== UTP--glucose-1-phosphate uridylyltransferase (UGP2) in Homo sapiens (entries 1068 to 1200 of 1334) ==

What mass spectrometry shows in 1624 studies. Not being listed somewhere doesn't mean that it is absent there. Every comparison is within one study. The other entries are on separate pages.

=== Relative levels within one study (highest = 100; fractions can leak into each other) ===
* HCC2157 cells 100, HCC1599 cells 36, SUM185PE cells 32, MDA-MB-468 cells 31, down to BT-549 cells 25
* induced pluripotent stem cells 100, cortical neurons 5, neural progenitor cells 3
* hepatocytes 100, Kupffer cells 12, hepatic stellate cells 5, liver sinusoidal endothelial cells 5
* induced pluripotent stem cells 100, embryoid bodies 47, foreskin fibroblasts 41
* induced pluripotent stem cells 100, HT-29 cells 26, RKO cells 14
* embryonic stem cells 100, embryoid bodies 53, foreskin fibroblasts 39
* embryonic stem cells 100, embryoid bodies 75, foreskin fibroblasts 51
* EOL-1 cells 100, MV4-11 cells 74, OCI-AML5 cells 69, KG-1a cells 69, down to HL-60 cells 27
* RPMI-7951 cells 100, SH-4 cells 81, A375 cells 63, SK-MEL-1 cells 58, down to SK-MEL-3 cells 30
* COG-LL-332h cells 100, CCRF-HSB-2 cells 88, BE-13 cells 72, PEER cells 64, down to P30-OHKUBO cells 9
* TT cells 100, COR-L24 cells 81, SU.86.86 cells 36, KYSE-270 cells 29
* embryonic stem cells 100, foreskin fibroblasts 38, 2102Ep cells 38
* induced pluripotent stem cells 100, iPSC-derived endothelial cells 22, HUVEC 13
* fractions of trophectoderm stem cells: extracellular vesicles 100, whole 97, nanovesicles 20
* SK-N-AS cells 100, CAL-33 cells 89, Jurkat cells 50, HEK293T cells 41
* white adipose tissue 100, stromal vascular fraction 53, adipocytes 8
* U2OS cells 100, RPE1 cells 60, HCT116 cells 25, HEK293T cells 25
* HuH-6 cells 100, PLC/PRF/5 cells 76, SNU-182 cells 60, Huh7 cells 40, down to PH5CH hepatocytes 11
* LPS141 cells 100, NCI-H2030 cells 72, NCI-H1975 cells 71, SK-MEL-2 cells 62, down to Jurkat cells 34
* PANC-1 cells 100, HPAC cells 85, AsPC-1 cells 70, Panc 10.05 cells 58, down to MIA PaCa-2 cells 33
* Huh-6 cells 100, PLC/PRF/5 cells 75, SNU-182 cells 60, Huh7 cells 40, down to PH5CM-LTb1 cells 10
* astrocytes 100, GIN8 cells 44
* astrocytes membranes 100, GIN8 cells membranes 56, GIN28 cells membranes 32, GIN31 cells membranes 29
* pancreatic stellate cells 100, PANC-1 and stellate cell co-culture 49, PANC-1 cells 39
* CaOV3 cells 100, KURAMOCHI cells 88, SK-OV-3 cells 77, OVSAHO cells 66, down to IGROV1 cells 26
* red blood cells 100, reticulocytes 60, bone marrow reticulocytes 32
* fractions of neural stem cells: cytosol 100, whole 81, nucleus 15
* fractions of DiFi cells: non-vesicular fraction 100, heavy extracellular vesicles 64, extracellular vesicles 6
* MCF10A cells 100, MDA-MB-231 cells 62, BT-549 cells 32
* fractions of MDA-MB-231 cells: large extracellular vesicles 100, motile vesicles 68, blebbisomes 67, small extracellular vesicles 29

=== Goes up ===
* human 22Rv1 prostate cancer cells; PeS-9 (4 µM, 48 h) vs DMSO vehicle: 2.7-fold (n=3)
* 3D intestinal tissue model of human colon; Entamoeba histolytica infection vs uninfected: 1.7-fold (n=3)
* human A549 lung carcinoma cells (lysate); actinomycin D + nutlin-3a vs untreated: 1.5-fold (n=3)
* albumin-depleted amniotic fluid from pregnant women; about 31-33 weeks vs about 20 weeks of gestation: 1.4-fold (n=7)
* extracellular vesicles isolated from human amniotic fluid; term vs second trimester gestation: 3.1-fold (n=6)
* high-abundance-protein-depleted serum from adult humans; COVID-19 patients vs healthy controls: 1.4-fold (n=7)
* human Calu-3 cells; SARS-CoV-2 infection (24 h) vs mock: 1.9-fold (n=3)
* cerebrospinal fluid from human patients; subarachnoid hemorrhage vs control: 1.9-fold (n=4)
* differentiated epithelial cells of human colon organoids grown in vitro vs stem cells of human colon organoids grown in vitro; differentiated cells vs stem cells: 2.7-fold (n=3)
* cultured human cells; FBL knockdown vs scrambled control, 96 h: 1.3-fold (n=3)
* normal human dermal fibroblasts cultured in vitro; conversion into adipocyte-like cells vs non-converted fibroblasts: 2.1-fold (n=6)
* human neocortex-derived neuroepithelial stem cell cultures; 120 days of differentiation vs undifferentiated stem cells: 2-fold (n=2)
* adipocytes differentiated in culture from stromal vascular fraction cells of human subcutaneous adipose tissue; rosiglitazone vs solvent control: 1.9-fold (n=7)
* conditioned medium of human DiFi colorectal cancer cells; 3D bioreactor vs 2D plate culture, exomeres: 3-fold (n=3)
* conditioned medium of human DiFi colorectal cancer cells; 3D bioreactor vs 2D plate culture, supermeres: 3.4-fold (n=3)
* esophageal biopsies from humans; Barrett's esophagus vs normal esophagus: 2.2-fold (n=5)
* human HCC827 lung adenocarcinoma cells; gefitinib-resistant HCC827/GR vs parental HCC827: 2-fold (n=3)
* human HEK293 cells; MVO26630 (AEP inhibitor, 24 h) vs untreated: 1.9-fold (n=3)
* human HEK293 cells; ATP5F1B knockout vs wild type: 1.9-fold (n=3)
* human HEK293 cells; SDHA knockout vs control: 1.5-fold (n=3)
* extracellular vesicles from human HEK-293T cells; TSPAN3 overexpression vs CD63 overexpression: 2.8-fold (n=3)
* human HEK293T cells; MG132 vs DMSO in cysteine-free medium: 1.8-fold (n=4)
* CD34-positive hematopoietic stem cells from mobilized peripheral blood of healthy donors, expanded in vitro; 14 days on 2D polystyrene vs day 0: 1.6-fold (n=4)
* CD34-positive hematopoietic stem cells from mobilized peripheral blood of healthy donors, expanded in vitro; 14 days on 3D PDMS scaffolds vs day 0: 1.6-fold (n=4)
* human HL-60 clone 15 cells; sodium butyrate plus IL-5 (5 days) vs undifferentiated: 1.7-fold (n=4)
* human hTERT RPE-1 retinal pigment epithelial cells; ionizing radiation-induced senescence vs proliferating cells: 1.8-fold (n=4)
* human Huh7.5 hepatoma cells transduced with lentivirus; dengue virus 2 infection vs mock, in empty-vector control cells: 2.2-fold (n=5)
* NP-40-insoluble fraction of human IMR90 lung fibroblasts; replicative senescent vs proliferative, both ATP-supplemented: 1.6-fold (n=4)
* human iPSC-derived cardiomyocytes; day 60 vs day 5 of maturation, wild type: 3.1-fold (n=3)
* human iPSC-derived cardiomyocytes; day 60 vs day 5 of maturation, cTnC D65A mutant: 8.6-fold (n=3)
* macrophages differentiated from human induced pluripotent stem cells; IL-4 (48 h) vs untreated: 1.6-fold (n=3)
* human jejunal enteroids derived from adult stem cells; basal-out suspension culture vs Matrigel culture, both in differentiation medium for 6 days: 2.1-fold (n=4)
* human jejunal enteroids derived from adult stem cells; apical-out suspension culture vs Matrigel culture, both in differentiation medium for 6 days: 3.1-fold (n=4)
* lysosomes isolated by Lyso-IP from human K562 CRISPRi cells (total lysosomal extract); ATP6V1E1 knockdown vs non-targeting control: 2-fold (n=3)
* fresh-frozen tumour tissue from patients with liver or bile duct cancers; hepatocellular carcinoma vs intrahepatic cholangiocarcinoma on normal liver: 2.7-fold (n=6)
* human LNCaP cells grown in charcoal-stripped serum medium; 10 nM R1881 vs ethanol vehicle: 1.7-fold (n=3)
* human LUHMES cells differentiated towards neurons in culture; day 15 of differentiation vs day 0, wild type: 2.5-fold (n=3)
* membrane proteins from human lung adenocarcinoma cell lines; CL1-5 cell line vs CL1-0 cell line: quantified only in CL1-5 (n=3)
* airway cells laser-microdissected from human lung tissue sections; fibrotic honeycomb airways vs non-fibrotic control airways: 2.2-fold (n=6)
* human MCF10A cells; TGF-β1 (10 days) vs untreated: 3.1-fold (n=2)
* human MDA-MB-231 breast cancer cells; palbociclib (7 days) vs DMSO, in serum-containing medium: 1.5-fold (n=2)
* human MDA-MB-231 breast cancer cells; palbociclib (7 days) vs DMSO, serum-free medium for the last 24 h: 1.5-fold (n=3)
* serum-free culture medium of human MDA-MB-231 breast cancer cells; palbociclib (7 days) vs DMSO: 1.5-fold (n=3)
* human MDA-MB-231 triple-negative breast cancer cells; radioresistant vs parental (radiosensitive): 1.5-fold (n=3)
* human MO3.13 oligodendroglial cell line; PMA (96 h) vs untreated: 1.6-fold (n=3)
* extracellular vesicles secreted by human MOLM-14 acute myeloid leukemia cells; 100 nM crenolanib vs DMSO control: 1.5-fold (n=3)
* extracellular vesicles secreted by human MOLM-14 acute myeloid leukemia cells; 10 nM crenolanib plus 50 nM HPI-1 vs DMSO control: 1.6-fold (n=3)
* human PANC-1 pancreatic cancer cells; RMC-7977 (168 h) vs DMSO: 1.5-fold (n=3)
* human PC-3 prostate cancer cells; long-term zinc treatment vs untreated: 1.8-fold (n=3)
* human erythrocytes isolated from peripheral blood vs human circulating reticulocytes isolated from peripheral blood; erythrocytes vs circulating reticulocytes: 1.7-fold (n=4)
* human ReNcell neural stem cells differentiated into neurons; day 8 vs day 0 of neuronal induction, 2D culture: 1.8-fold (n=2)
* human ReNcell neural stem cells differentiated into neurons; day 18 vs day 0 of neuronal induction, 2D culture: 2.6-fold (n=2)
* human RPE1 cells arrested in G1 with palbociclib; palbociclib 6 days vs 2 days: 1.4-fold (n=3)
* human RPE1 cells arrested in G1 with palbociclib; palbociclib alone (enlarged) vs palbociclib plus Torin1 for 6 days: 1.7-fold (n=3)
* human SH-SY5Y neuroblastoma cells; retinoic acid (7 days) vs vehicle: 1.5-fold (n=3)
* human SH-SY5Y neuroblastoma cells; FT671 vs DMSO, undifferentiated: 2-fold (n=3)
* human SW1222 colorectal cancer cells; hypoxia vs normoxia, both at pH 6.4: 1.5-fold (n=3)
* culture supernatant of human THP-1 cells; TNF plus cycloheximide (24 h) vs before treatment: 2.6-fold (n=4)
* chromatin fraction of human U2OS cells; H2O2 (5 min) vs untreated: 1.8-fold (n=4)

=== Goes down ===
* human A1847 ovarian cancer cells; dBET6-resistant vs parental: 1.6-fold (n=4)
* human A1847 ovarian cancer cells; thalidomide-degrader-resistant vs parental: 1.8-fold (n=4)
* ascending colon biopsies from pediatric patients; Crohn's disease affected area vs control: 1.5-fold (n=32)
* ascending colon biopsies from pediatric patients; ulcerative colitis affected area vs control: 1.6-fold (n=30)
* primary human brain astrocytes cultured from healthy cortical tissue; HIV-1 and SARS-CoV-2 co-infection vs mock: 1.4-fold (n=3)
* primary B cells isolated from human peripheral blood and cultured; EBV infection (2 days) vs uninfected: 1.4-fold (n=3)
* primary B cells isolated from human peripheral blood and cultured; EBV infection (4 days) vs uninfected: 2-fold (n=3)
* primary B cells isolated from human peripheral blood and cultured; EBV infection (7 days) vs uninfected: 2-fold (n=3)
* primary B cells isolated from human peripheral blood and cultured; EBV infection (14 days) vs uninfected: 1.8-fold (n=3)
* primary B cells isolated from human peripheral blood and cultured; EBV infection (28 days) vs uninfected: 1.8-fold (n=3)
* plasma-derived extracellular vesicles from patients with visceral leishmaniasis; 3 months after liposomal amphotericin B treatment vs active disease before treatment: 2-fold (n=3, technical repeats)
* serum from human adults depleted of abundant proteins; 4 months after COVID-19 vs acute phase: 2.5-fold (n=16)
* human bone marrow reticulocytes vs human circulating reticulocytes isolated from peripheral blood; bone marrow (immature) reticulocytes vs circulating reticulocytes: 1.9-fold (n=4)
* surgically resected breast tissue from patients with triple-negative breast cancer; triple-negative breast tumor vs matched adjacent non-tumor tissue: 2-fold (n=9)
* human BT-549 breast cancer cells vs human MCF-10A breast epithelial cells; BT-549 triple-negative breast cancer cells vs non-tumorigenic MCF-10A cells: 3-fold (n=9)
* human Caki-1 clear cell renal carcinoma cells; ERRα shRNA knockdown vs control shRNA: 1.5-fold (n=3)
* human cerebral organoids derived from stem cells; day 25 vs day 0 of differentiation: 2.9-fold (n=4)
* human cerebral organoids derived from stem cells; day 43 vs day 0 of differentiation: 3.1-fold (n=4)
* human cerebral organoids derived from stem cells; day 70 vs day 0 of differentiation: 2.6-fold (n=4)
* human cerebral organoids derived from stem cells; day 120 vs day 0 of differentiation: 2.3-fold (n=4)
* primary chronic lymphocytic leukemia B cells from peripheral blood of patients, cultured ex vivo; 96 h after BCR stimulation vs before stimulation: 1.5-fold (n=6)
* extracellular vesicles isolated from the interstitium of human colon tissue; colon tumour vs non-tumour mucosa: 2-fold (n=10)
* formalin-fixed paraffin-embedded tissue from colorectal cancer patients; primary colorectal cancer tumour vs normal colon tissue: 1.7-fold (n=16)
* colon tissue from colorectal cancer patients; colorectal cancer tumor vs adjacent normal tissue: 2.2-fold (n=45)
* colorectal adenocarcinoma tissue of colorectal cancer patients vs colonic mucosa of colorectal cancer patients; colorectal adenocarcinoma vs matched benign colonic mucosa: 1.7-fold (n=15)
* 10-week cortical organoids differentiated from human induced pluripotent stem cells vs human induced pluripotent stem cells (UCLiOO017-A-1 line); cortical organoids (IDMA medium) vs undifferentiated iPSCs: 4-fold (n=3)
* 10-week cortical organoids differentiated from human induced pluripotent stem cells vs human induced pluripotent stem cells (UCLiOO017-A-1 line); cortical organoids (BrainPhys medium) vs undifferentiated iPSCs: 4.2-fold (n=3)
* embryoid bodies differentiated from human hi12 iPSCs vs human hi12 induced pluripotent stem cells; embryoid bodies vs iPSCs: 2.2-fold (n=3)
* embryoid bodies differentiated from human H9 embryonic stem cells vs human H9 embryonic stem cells; embryoid body differentiation vs undifferentiated stem cells: 1.9-fold (n=3)
* embryoid bodies differentiated from human HS980 embryonic stem cells vs human HS980 embryonic stem cells; embryoid body differentiation vs undifferentiated stem cells: 1.3-fold (n=3)
* human HAP1 cells; NAA35 knockout vs wild type: 4.6-fold (n=4)
* human HAP1 cells; NAA38 knockout vs wild type: 4.2-fold (n=4)
* human HCT116 colorectal cancer cells; BRG1 knockout after 8 months vs early time point: 1.3-fold (n=2)
* human HEK293T cells; cPDS vs untreated: 1.6-fold (n=5)
* human induced pluripotent stem cells undergoing hepatogenic differentiation; day 12 of hepatogenic differentiation vs day 0 undifferentiated: 4.1-fold (n=4)
* human induced pluripotent stem cells undergoing hepatogenic differentiation; day 12 of HC3X differentiation vs day 0 undifferentiated: 3.4-fold (n=4)
* human induced pluripotent stem cells undergoing hepatogenic differentiation; day 20 of HC3X differentiation vs day 0 undifferentiated: 2-fold (n=4)
* hepatic progenitor cells (day 9 of differentiation) derived from human embryonic stem cells; HNF4A DNA-binding domain deletion vs wild type, at day 9: 1.9-fold (n=4)
* hepatic progenitor cells (day 9 of differentiation) derived from human embryonic stem cells; HNF4A SUMO consensus motif mutant (K365R, D367A) vs wild type, at day 9: 2.2-fold (n=4)
* 3D spheroids of primary human hepatocytes; serum-free substitute vs fetal bovine serum at seeding, 1 week culture: 1.8-fold (n=4)
* human HFF-1 foreskin fibroblasts; HCMV infection (72 h) vs mock, in wild-type cells: 1.6-fold (n=4)
* human HFFF-TERT fibroblasts; MG132 (from 2 h after infection) vs no MG132, in vaccinia virus infection at 12 h: 1.4-fold (n=3)
* induced hepatocytes differentiated from human iPSCs in culture vs human induced pluripotent stem cells; induced hepatocytes vs iPSCs, both control: 2.5-fold (n=5)
* human hiPSC-derived Ngn2-induced neurons vs human hiPSCs; Ngn2-induced neurons (18 days) vs hiPSCs: 6.7-fold (n=2)